== samm50a, Sorting and assembly machinery component 50 homolog A, Danio rerio ==

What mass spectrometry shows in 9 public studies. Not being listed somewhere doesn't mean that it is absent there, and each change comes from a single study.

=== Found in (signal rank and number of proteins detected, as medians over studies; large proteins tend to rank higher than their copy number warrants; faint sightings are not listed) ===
retina  #170 of 1300 (1 study)
PAC2 cells  #550 of 6400 (1 study)
brain  #210 of 800 (1 study)
larva  #300 of 960 (1 study)
larval trunk  #1400 of 5700 (1 study)
liver  #1900 of 5200 (1 study)
sperm  #1900 of 4700 (1 study)
embryo  #3000 of 7700 (1 study)

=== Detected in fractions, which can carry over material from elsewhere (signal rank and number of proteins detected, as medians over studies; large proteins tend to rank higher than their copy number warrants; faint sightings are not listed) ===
skeletal muscle, mitochondria  #160 of 1100 (1 study)